== Mus musculus Glipr2 – Golgi-associated plant pathogenesis-related protein 1 (entries 1 to 160 of 320) ==

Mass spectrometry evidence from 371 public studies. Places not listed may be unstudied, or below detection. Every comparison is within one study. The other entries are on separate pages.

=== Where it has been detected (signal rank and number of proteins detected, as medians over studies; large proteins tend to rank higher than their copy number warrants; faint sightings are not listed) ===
liver-recruited macrophages — #320 of 4600 (1 study)
γδT17 cells — #520 of 6100 (1 study)
blood myeloid cells — #590 of 6000 (1 study)
cecal submucosal edema — #370 of 2100 (1 study)
cortical astrocytes — #690 of 6500 (1 study)
monocytic MDSCs — #380 of 1900 (1 study)
CD8+ T cells — #760 of 6500 (15 studies, middle half 640 to 1200)
C2C12 cells — #750 of 6100 (2 studies, 630 to 870)
Neuro-2a cells — #720 of 5200 (4 studies, 490 to 2000)
cardiac outflow tract — #810 of 6200 (1 study)
cytotoxic T cells — #850 of 6600 (5 studies, 430 to 940)
calvarial osteoblasts — #740 of 4800 (1 study)
tenocytes — #840 of 6200 (1 study)
pericytes — #760 of 5000 (1 study)
bone marrow neutrophils — #680 of 4000 (3 studies, 410 to 840)
embryonic fibroblasts — #870 of 6400 (22 studies, middle half 600 to 1800)
Hoxb8-derived neutrophils — #710 of 3900 (1 study)
induced regulatory T cells — #720 of 3800 (1 study)
natural killer cells — #800 of 4600 (2 studies, 490 to 1100)
bone marrow-derived dendritic cells — #640 of 2900 (2 studies, 440 to 840)
spinal cord macrophages — #1100 of 8400 (1 study)
lung neutrophils — #800 of 4000 (2 studies, 280 to 1300)
Th2 cells — #1100 of 7200 (2 studies, 690 to 1600)
alveolar macrophages — #870 of 4000 (1 study)
naive CD8+ T cells — #990 of 4700 (2 studies, 820 to 1200)
bone marrow-derived dendritic cells (Mus musculus with Murine coronavirus) — #740 of 2600 (1 study)
C2C12 myotubes — #990 of 3800 (3 studies, 630 to 1500)
Th17 cells — #1100 of 4600 (2 studies, 600 to 1600)
superior mesenteric artery — #810 of 2400 (1 study)
astrocytes — #1400 of 6800 (2 studies, 210 to 2600)
skin fibroblasts — #1200 of 5400 (1 study)
primary myoblasts — #1200 of 5000 (2 studies, 800 to 1600)
CGR8 cells — #1300 of 6000 (1 study)
MEF cells — #1200 of 5100 (1 study)
GT1-7 cells — #1100 of 4200 (1 study)
activated T cells — #830 of 2300 (1 study)
hepatoma cells — #1700 of 8600 (1 study)
tendon — #1100 of 3600 (1 study)
synovial fluid — #790 of 2000 (1 study)
lymph node fibroblastic reticular cells — #950 of 2800 (1 study)
bone marrow monocytes — #1200 of 4100 (1 study)
CD4+ T cells — #1600 of 7100 (7 studies, 260 to 2900)
lineage-negative bone marrow cells — #1200 of 4000 (1 study)
thoracic aorta — #1800 of 7900 (1 study)
T-cell blasts — #1300 of 4100 (1 study)
fibroblasts — #1600 of 6400 (2 studies, 1300 to 2000)
spleen T cells — #1200 of 3300 (1 study)
muscle stem cells — #1600 of 5900 (2 studies, 1100 to 2100)
kidney abscess (Mus musculus with Staphylococcus aureus) — #960 of 2100 (1 study)
kidney glomerulus — #2000 of 8800 (1 study)
back skin dermis — #920 of 1900 (1 study)
podocytes — #1900 of 7400 (1 study)
peritoneal mast cells — #1500 of 4700 (1 study)
stomach — #1900 of 7700 (3 studies, 1400 to 3000)
mesangial cells — #1300 of 3500 (1 study)
T cells — #1600 of 5100 (4 studies, 720 to 2800)
pluripotent stem cells — #1800 of 7000 (1 study)
suprachiasmatic nucleus — #850 of 1500 (1 study)
BV-2 cells — #2000 of 8100 (1 study)
leukemia stem cells — #1800 of 6100 (2 studies, 1700 to 1800)
sciatic nerve — #1700 of 5500 (6 studies, 950 to 2100)
lung fibroblasts — #1900 of 7100 (1 study)
activated splenocytes — #1700 of 5000 (1 study)
glomerulus — #1800 of 6200 (4 studies, 920 to 3300)
lung — #1800 of 5700 (18 studies, middle half 1500 to 2600)
pulmonary artery smooth muscle cells — #1100 of 2200 (1 study)
blastocyst — #1600 of 4400 (3 studies, 420 to 2700)
dorsal root ganglion — #2300 of 8800 (2 studies, 2100 to 2500)
cerebellum — #1900 of 5700 (8 studies, middle half 1600 to 2200)
bone marrow — #2000 of 6200 (3 studies, 1600 to 2100)
mIMCD-3 cells — #1800 of 5100 (2 studies, 1600 to 2100)
colon — #2000 of 6100 (6 studies, 1500 to 3900)
intestinal crypts — #1600 of 3800 (2 studies, 1100 to 2100)
immortalized bone marrow-derived macrophages — #1500 of 3200 (2 studies, 1200 to 1800)
tail tendon — #1300 of 2300 (1 study)
lung tumor — #2000 of 5500 (1 study)
peritoneal exudate cells — #1900 of 4700 (1 study)
NIH-3T3 cells — #2000 of 5300 (4 studies, 1600 to 2500)
BMA3.1A7 cells — #2100 of 5500 (1 study)
peritoneal macrophages — #2300 of 6800 (1 study)
back skin — #1700 of 3600 (1 study)
abscess interface (Mus musculus with Staphylococcus aureus) — #1300 of 2200 (1 study)
cortical cultures — #1800 of 4200 (1 study)
skeletal muscle — #2500 of 7500 (2 studies, 1700 to 3300)
splenic CD4+ T cells — #1200 of 1700 (1 study)
Pfa1 cells — #1800 of 4100 (1 study)
cortical cultures (Mus musculus with Human alphaherpesvirus 1) — #1800 of 4100 (1 study)
peripheral nerve — #1600 of 2900 (1 study)
lymph node T cells — #2400 of 7000 (1 study)
splenic red pulp macrophages — #2300 of 6400 (1 study)
cultured microglia — #2400 of 7000 (1 study)
spinal cord — #2100 of 5300 (2 studies, 1600 to 2600)
CLU177 cells — #1900 of 4100 (1 study)
3T3-L1 adipocytes — #1600 of 3000 (1 study)
naive CD4+ T cells — #2000 of 4200 (2 studies, 1200 to 2700)
embryonic stem cells — #2200 of 5000 (19 studies, middle half 1600 to 3500)
NSC-34 cells — #2500 of 6300 (1 study)
calvaria — #2100 of 4600 (1 study)
pancreatic epithelial cells — #2300 of 5400 (1 study)
small intestine epithelium — #2200 of 4900 (1 study)
Purkinje cells — #1600 of 2600 (1 study)
blood basophils — #2000 of 3700 (1 study)
pre-B cells — #1900 of 3100 (1 study)
spleen — #2900 of 7500 (9 studies, middle half 2500 to 4300)
aorta — #2300 of 4400 (3 studies, 2100 to 2300)
skin — #2500 of 5500 (2 studies, 1200 to 3800)
intestine — #3100 of 7800 (2 studies, 2600 to 3500)
jejunum — #3000 of 7600 (2 studies, 2400 to 3700)
Pfa1 embryonic fibroblasts — #1900 of 2800 (1 study)
thymus — #3200 of 7900 (2 studies, 3000 to 3400)
small cell lung cancer cells — #2800 of 5700 (1 study)
granulosa cells — #2100 of 3200 (1 study)
circle of Willis — #2400 of 4000 (1 study)
forepaw — #2200 of 3500 (1 study)
cecum — #2500 of 4200 (1 study)
liver sinusoidal endothelial cells — #3100 of 6500 (1 study)
NCU10K cells — #2300 of 3600 (1 study)
visceral adipose tissue — #3100 of 6400 (2 studies, 2400 to 3700)
muscle-tendon junction — #2300 of 3400 (1 study)
ovary — #3200 of 6900 (2 studies, 3100 to 3300)
cortico-hippocampal neurons — #2400 of 4000 (1 study)
subcutaneous adipose tissue — #3200 of 6200 (2 studies, 2100 to 4200)
large intestine — #3400 of 7300 (1 study)
gastruloids — #2900 of 5000 (1 study)
subcutaneous white adipose tissue — #3200 of 6100 (3 studies, 2700 to 4100)
pelvis — #3200 of 6100 (1 study)
paw skin — #3400 of 6900 (2 studies, 2700 to 4100)
cardiomyocytes — #3100 of 5500 (1 study)
epididymal white adipose tissue — #2900 of 4800 (3 studies, 2500 to 4200)
neural stem cells — #3200 of 6000 (2 studies, 1400 to 5000)
cortical neurons — #3300 of 6500 (4 studies, 2400 to 4800)
AML12 cells — #3200 of 5800 (2 studies, 2000 to 4300)
bone marrow inflammatory monocytes — #3500 of 6700 (1 study)
retina — #3100 of 5100 (2 studies, 2200 to 3900)
forearm bone — #3400 of 6400 (1 study)
kidney — #3600 of 7100 (6 studies, 420 to 6800)
posterior presomitic mesoderm — #3700 of 7400 (1 study)
femur — #3400 of 6200 (1 study)
reprogrammed hepatocytes — #2700 of 3800 (1 study)
anterior presomitic mesoderm — #3800 of 7500 (1 study)
ileum — #3400 of 6100 (1 study)
somites — #3800 of 7500 (1 study)
macrophages — #3300 of 5500 (2 studies, 2800 to 3800)
dentate gyrus — #3000 of 4700 (1 study)
hypothalamus — #3600 of 6600 (2 studies, 2300 to 4900)
cancer-associated fibroblasts — #3300 of 5500 (1 study)
hippocampal neurons — #3800 of 7300 (2 studies, 3000 to 4600)
bone marrow-derived macrophages — #3500 of 6200 (7 studies, 950 to 4000)
glomeruli — #4400 of 9700 (1 study)
pancreatic cancer organoids — #3200 of 5100 (1 study)
preMegE bone marrow progenitors — #2900 of 4200 (1 study)
liver — #3700 of 6500 (8 studies, middle half 3000 to 5000)
hippocampus — #3500 of 6000 (4 studies, 2800 to 4400)
J774A.1 cells — #3500 of 5900 (1 study)
B cells — #3700 of 6000 (1 study)
primary neurons — #4500 of 9200 (1 study)
small intestine — #3900 of 6900 (1 study)
microglia — #4100 of 7400 (3 studies, 2000 to 4900)
ML-1 cells — #4000 of 7000 (1 study)
neuroblastoma tumor — #4400 of 8200 (2 studies, 4000 to 4700)